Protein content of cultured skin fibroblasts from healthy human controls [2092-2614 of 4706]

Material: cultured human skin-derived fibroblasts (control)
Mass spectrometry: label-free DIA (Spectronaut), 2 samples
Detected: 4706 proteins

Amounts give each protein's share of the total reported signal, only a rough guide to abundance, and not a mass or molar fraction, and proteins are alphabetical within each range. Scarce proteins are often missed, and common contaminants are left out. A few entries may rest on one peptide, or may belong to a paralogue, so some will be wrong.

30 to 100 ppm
AASDHPPT
ABCD3
ABCF1
ABHD12
ACAD9
ACADS
ACIN1
ACO1
ACP2
ACSL1
ACSL4
ACTG1
ACTL6A
ACY1
ADGRA2
ADPRS
AEBP1
AFAP1
AFG3L2
AGK
AGL
AGPS
AKAP13
AKR1C2
AKT1S1
ALDH1B1
ALG5
AMDHD2
ANKFY1
ANO6
ANP32A
ANXA13
APBB1IP
APOO
ARAP1
ARFGAP1
ARFGAP2
ARHGEF2
ARL6IP1
ARMC1
ARMC6
ARMCX3
ARMT1
ARPIN
ARSA
ASL
ASMTL
ASPSCR1
ATG7
ATP13A1
ATP5MJ
ATP6V1D
ATP6V1F
AUP1
B2M
B3GAT3
B4GALT1
BABAM2
BCL10
BCLAF1
BIN3
BOP1
C11orf54
CALHM2
CAMK2B
CAMK2G
CAPN7
CAPS
CARS2
CASP7
CAVIN2
CBFB
CBR3
CCAR1
CCDC22
CCDC43
CCDC9
CCN1
CCNDBP1
CCS
CD248
CDC23
CDC42BPB
CDH11
CDK17
CDK4
CDK5RAP3
CERCAM
CERS2
CERT1
CFAP20
CHCHD3
CHMP2B
CLIC3
CLK4
CLPP
CLUH
CNPY4
CNTNAP1
COASY
COG4
COL5A2
COLEC12
COMMD4
COMMD6
CORO2B
COX6B1
CRELD1
CRKL
CSK
CSNK1A1
CSNK2A2
CSNK2B
CTBP1
CTNNBL1
CUL2
CYB5A
DCBLD2
DCN
DCUN1D1
DDX18
DDX46
DDX50
DEGS1
DGKA
DHFR
DHRS4
DIABLO
DIRAS1
DIS3
DKC1
DLGAP4
DNAH8
DNAJA3
DNAJB12
DNAJC11
DNAJC5
DPP7
DVL3
DYNLT1
ECM1
EFEMP1
EFL1
EGFR
EIF1AX
EIF2B1
EIF3C
EIF3J
EIF4EBP1
EIF4G3
ELMO2
ELMOD2
ELOVL1
EMC10
ENDOD1
ENDOG
ENO2
ENOPH1
ENPP1
ENSA
ENY2
EOGT
EPG5
ERLIN1
EVA1B
EXOC1
EXOC3
EXOG
EZH1
F13A1
F3
FAF2
FAHD1
FAHD2A
FAM136A
FAM177A1
FHIP2A
FHL3
FLOT1
FLOT2
FN3KRP
FRG1
FRMD6
FXR2
GALE
GALNT5
GAR1
GCDH
GET4
GFM1
GIGYF2
GIT1
GLE1
GLTP
GM2A
GNA13
GNAQ
GNG12
GNL3
GNPDA1
GNPDA2
GOLGA3
GOLGA4
GOLPH3
GOPC
GOSR1
GPNMB
GSDMD
GSK3A
GUK1
H6PD
HDAC1
HDAC2
HDAC7
HECTD1
HINT2
HIP1
HLA-A
HMGCL
HMOX2
HSDL2
HSPA13
HSPG2
HTRA2
HYPK
IDI1
IFI35
ILVBL
IMP3
IPO9
ISOC2
ITGA6
ITGAE
ITGB5
ITPA
IVD
KDSR
KIF3A
KPNA1
KPNA4
KTI12
LAMB1
LAMB2
LAMTOR5
LANCL2
LEMD2
LIX1L
LLGL1
LPCAT1
LPCAT4
LRRFIP1
LSM1
LSM4
MAN2C1
MANBA
MFSD5
MICAL1
MICAL2
MINDY3
MKRN2
MLKL
MOCS2
MOSPD2
MPZL1
MRE11
MRPL10
MRPL12
MRPL18
MRPL20
MRPL38
MRPL39
MRPL41
MRPL58
MRPS17
MT-ND4
MTREX
MXRA8
MYCBP
MYO1E
MYO6
NAA20
NAA50
NAXE
NBN
NCK1
NDRG3
NDUFA12
NDUFAF2
NDUFB1
NDUFS5
NECAP1
NELFA
NEMF
NES
NGDN
NHLRC2
NHP2
NIBAN1
NIPSNAP1
NIPSNAP2
NMI
NOP2
NOP58
NT5C2
NTMT1
NUDCD1
NUDCD2
NUDCD3
NUDT2
NUDT9
NUP160
NUP35
NUP54
OLFML3
OPTN
OSBPL3
OSBPL8
PACS1
PACSIN3
PAIP1
PAK4
PAM
PARP4
PAXX
PBK
PCCA
PCDHGA11
PCYT2
PDGFRB
PELP1
PEX14
PFDN1
PFDN6
PFKM
PHLDA2
PIEZO1
PIGK
PIGU
PIP4K2A
PIR
PLCB4
PLPBP
PLSCR3
PLXNB2
PMPCA
POLDIP3
POLR2L
PPA2
PPIE
PPP2R1B
PPP3R1
PPP4C
PRCP
PRKACA
PRKACB
PRKRA
PRNP
PRP4K
PRPF31
PRPF40A
PRPS2
PRPSAP2
PRRC2C
PSG5
PSMB8
PTGS1
PURB
PVR
PXDN
PXN
Uncharacterized protein FLJ45252 (Q6ZSR9)
QNG1
QPCTL
QSOX1
RAB11FIP5
RAB21
RAB31
RAB34
RAB3GAP2
RAB4A
RABGEF1
RAD21
RALA
RALB
RANBP3
RAP1A
RAP2B
RAPH1
RASA1
RBBP4
RBBP7
RBBP9
RBM25
RBM4
RDH14
RECK
RETSAT
RFLNB
RIN1
RND3
RNF14
RPA2
RPE
RPF2
RPRD1B
RPS6KA3
RRS1
RUSF1
SAFB
SAFB2
SAR1B
SASH1
SCAMP3
SCFD1
SCRIB
SDF2
SDF2L1
SDF4
SDHC
SEC24B
SEL1L
SELENOM
SEPHS1
SEPTIN10
SERINC1
SF3A2
SF3B6
SGCB
SH3BP4
SH3PXD2B
SHC1
SHOC2
SKIC8
SLAIN2
SLC12A4
SLC35A4
SLC38A2
SLC44A1
SLK
SMARCD3
SMTN
SNX18
SNX27
SON
SORBS3
SPATA20
SPG21
SQSTM1
SRR
STAM
STAT2
STAT3
STK24
STK38
STK39
STRN
STX5
STX8
SUN1
SUN2
SYNJ2BP
SYNPO
TBCEL
TBL3
TCERG1
TEX264
THEM6
THOC3
TIMM44
TIPRL
TMBIM6
TMEM179B
TMX4
TOMM22
TOP1
TOR1B
TRAPPC2L
TRIOBP
TRIP13
TRIR
TRPV2
TRRAP
TTC39C
TTC4
TTLL12
TUBG1
TXLNA
TXLNB
TXNIP
TYMS
UACA
UBA5
UBAP2
UBASH3B
UBE2C
UBE2Z
UBL5
UBP1
UBTF
UBXN4
UBXN7
UCHL5
UFSP2
UNC119B
UQCRFS1
USP9X
VAPB
VIRMA
VKORC1L1
VPS33B
VPS51
WASHC3
WASL
WDR7
WDR82
WIPF1
WIPI2
XPNPEP2
XRN2
YAP1
YBX3
ZFR
ZPR1